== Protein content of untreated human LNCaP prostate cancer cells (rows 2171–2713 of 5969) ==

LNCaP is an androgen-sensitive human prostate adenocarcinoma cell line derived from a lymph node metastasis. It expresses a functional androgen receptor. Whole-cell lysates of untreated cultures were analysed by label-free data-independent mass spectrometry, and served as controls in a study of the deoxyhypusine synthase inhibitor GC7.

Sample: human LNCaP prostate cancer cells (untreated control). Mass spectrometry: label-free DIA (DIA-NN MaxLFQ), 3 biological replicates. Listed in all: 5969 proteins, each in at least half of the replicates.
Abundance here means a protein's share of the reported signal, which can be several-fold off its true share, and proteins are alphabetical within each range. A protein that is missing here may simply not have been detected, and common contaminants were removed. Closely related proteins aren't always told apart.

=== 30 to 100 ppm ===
AADAT
AAK1
AAMP
AATF
ABAT
ABCD1
ABCF2
ABHD12
ACOT8
ACP2
ACSS2
ADGRG6
ADNP
AFDN
AGPAT1
AGPS
AKT1S1
ALG3
ALG6
ALKBH5
ANAPC1
ANKHD1
ANKRD17
ANKZF1
APPL1
AQR
ARF5
ARFGAP1
ARHGAP6
ARHGEF16
ARHGEF7
ARID1A
ARIH1
ARMC1
ARMC10
ARMCX3
ARPIN
ATAD2
ATP2B4
ATP6AP2
ATP6V1C1
ATP6V1D
ATPAF2
B4GALT1
BLM
BMS1
BPHL
BRAT1
BUD31
C17orf75
C5orf22
CALM1/CALM2/CALM3
CAPN7
CBR4
CCDC22
CCNB1
CCS
CD151
CD47
CDC23
CDK2
CDK4
CDK5
CDV3
CERS4
CERS6
CERT1
CFAP20
CFDP1
CHDH
CHMP1B
CHMP7
CHP1
CIAO2B
CKM
CLCC1
CNNM4
CNOT3
CNOT9
CNTNAP1
COA7
COBLL1
COG1
COG2
COG7
COMMD4
CORO1C
COX17
CPSF1
CPSF2
CRYL1
CSNK1A1
CSTF1
CUL4A
CYB5B
DBI
DBN1
DCAF7
DCAKD
DCTN4
DCUN1D1
DCUN1D5
DDAH1
DDB2
DDX10
DDX20
DDX31
DDX3Y
DDX49
DDX50
DDX55
DDX56
DECR1
DECR2
DERPC
DFFA
DHRS1
DIMT1
DMAC2L
DMXL1
DNAAF5
DOCK7
DPH5
DPYSL2
DSC2
EDC3
EEFSEC
EFL1
EHD4
EIF2AK2
EIF4G3
ELP1
ELP2
EMC2
EMC4
EMC8
EML4
ENO2
EPB41L2
ERG28
ERGIC2
ERH
ERMP1
ESRP2
ESYT2
EXOC4
EXOSC10
EXOSC4
EXOSC5
FAM114A2
FAM50A
FANCI
FBXO7
FDFT1
FHIP2A
FNBP4
FOCAD
FOXK1
FUCA1
GALK2
GATAD2A
GBA1
GEMIN4
GEMIN5
GGH
GIPC1
GLS
GMDS
GMPR2
GNL3L
GOLGA3
GOLGA5
GOLGB1
GOLM2
GOLPH3
GPD1L
GSE1
GSK3B
GSTK1
GTF2H2
GTF3C3
GULP1
H2BC26
HACL1
HARS2
HBS1L
HCFC2
HDGFL2
HECTD1
HID1
HINT3
HMGCL
HOGA1
HOOK1
HPRT1
HSPA13
HTATSF1
IAH1
ICMT
IMP3
INF2
INTS1
INTS11
IQGAP3
IREB2
IRF2BP1
IRF6
ISG15
ITPA
ITPRID2
JMJD6
KDELR1
KDM3B
KIAA2013
KIF1A
KIF22
KIF2A
KLC2
KRR1
L2HGDH
LAMB2
LAMTOR1
LARP7
LDAH
LDHD
LONRF2
LRPAP1
LRRFIP1
LRSAM1
LSM12
LSM14A
LTA4H
LTV1
M6PR
MAD1L1
MAIP1
MAK16
MANEA
MAP1LC3B2/MAP1LC3B
MAP1S
MAP2K2
MAP3K2
MAP7D1
MBLAC2
MBOAT2
MCAT
MCM3AP
MEMO1
METAP1
METAP2
METTL26
MIA2
MIEN1
MINPP1
MIX23
MKI67
MLLT1
MMS19
MORF4L1
MORF4L2
MPG
MRPL16
MRPL28
MRPL3
MRPL32
MRPL50
MRPL53
MRPL55
MRPL9
MRPS11
MRPS12
MRPS30
MRPS33
MRPS35
MRPS5
MRTO4
MSTO1
MT-ND4
MTCL2
MTOR
NAA10
NAA25
NAAA
NACC1
NAGK
NCAPH
NCBP3
NCK1
NCOA5
NDUFA2
NDUFB1
NDUFB7
NENF
NHLRC2
NHP2
NIF3L1
NME7
NMT1
NOC3L
NOC4L
NOL6
NOP14
NPC1
NT5DC3
NUBP1
NUBP2
NUDCD3
NUDT1
NUDT16L1
NUDT3
NUDT8
NUP37
NUP43
NUP50
NUP58
NUP85
NVL
OPLAH
OSBPL9
OSGEP
OSTC
OTUD6B
OXSM
PAAF1
PAK1IP1
PALS1
PAM16
PAPOLA
PBRM1
PDCD11
PDK3
PDLIM1
PDS5B
PEX11B
PFDN4
PGM1
PHAX
PHF6
PIGU
PITHD1
PITPNB
PLBD2
PLCG1
PLXNB2
PNN
PNPLA2
POFUT1
POLR1D
POLR1G
POLR2B
POLRMT
POP7
PPFIA2
PPIH
PPIL4
PPOX
PPP1R10
PPP4C
PRKAA1
PRKCI
PRPF31
PRPS2
PRPSAP2
PRRC2C
PTBP2
PTK2B
PTMS
PTPN1
PTPN23
PUM3
PUS7
QRICH1
QSOX2
RAB3GAP1
RAB5B
RAB8B
RABGAP1
RABL3
RABL6
RAE1
RBBP7
RBBP9
RBM12B
RBM17
RBM22
RBM34
RBM47
RBX1
REEP6
RETREG3
RFC1
RFC3
RFT1
RHEB
RNASET2
RNMT
RPA3
RPAP3
RPP40
RPRD1A
RPS15
RRP1
SAE1
SAMHD1
SART1
SBNO1
SCLY
SDCBP
SEC62
SEH1L
SERINC5
SFXN4
SGSH
SH3BGRL
SHOC2
SIRT2
SLC19A1
SLC1A4
SLC25A16
SLC25A17
SLC25A20
SLC27A2
SLC30A7
SLC30A9
SLC38A1
SLC4A1AP
SLK
SLTM
SLX9
SMAP1
SMARCC1
SMARCC2
SMN1
SNAP23
SNAP29
SNW1
SNX27
SNX6
SOAT1
SPAG9
SPATA20
SPINT1
SPTLC1
SQSTM1
SREK1
SRP19
SRPRA
SRR
SRRM1
SSU72
STK26/STK24
STX5
STX7
STXBP1
STXBP2
STXBP5
SULT1A1
SULT2B1
SUN2
SUPT6H
SYAP1
TACO1
TAF9B
TAMM41
TBC1D17
TBCC
TBL2
TES
TFB1M
THAP4
THEM4
THOC6
THTPA
THYN1
TIMM17B
TIMM29
TIMM8A
TIMMDC1
TIPRL
TMED5
TMEM11
TMEM126A
TMEM179B
TMEM41A
TMEM43
TMEM45B
TOM1L1
TOMM20
TP53RK
TPD52L1
TPM4
TRAF2
TRAPPC4
TRMT5
TSG101
TSPYL1
TTC19
TWF2
TYMS
UBAC2
UBAP2
UBE2O
UBE2Q1
UBE2R2
UBE4A
UBL5
UBQLN1
UBXN6
UBXN7
UCK2
UFSP2
UGP2
UQCRB
USP19
UTP14A
UTP18
UTP25
UTP3
UTP4
VAC14
VAMP3
VAMP7
VMA21
VPS13C
VTI1B
WASHC2A
WBP11
WBP2
WDR55
WDR7
WDR82
WIPI2
WNK1
XRN1
YIPF4
YME1L1
ZBTB10
ZFPL1
ZFR
ZNF622
ZNF638
ZNG1F/ZNG1A
ZW10